## rny, Ribonuclease Y, Clostridioides difficile

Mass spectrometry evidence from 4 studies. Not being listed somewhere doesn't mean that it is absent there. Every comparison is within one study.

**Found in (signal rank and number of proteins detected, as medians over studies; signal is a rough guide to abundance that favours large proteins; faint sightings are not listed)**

- spores; #92 of 1100 (1 study)
- cultured cells (Clostridioides difficile with Agathobacter rectalis); #290 of 1700 (1 study)
- cultured cells; #590 of 1600 (3 studies, 220 to 690)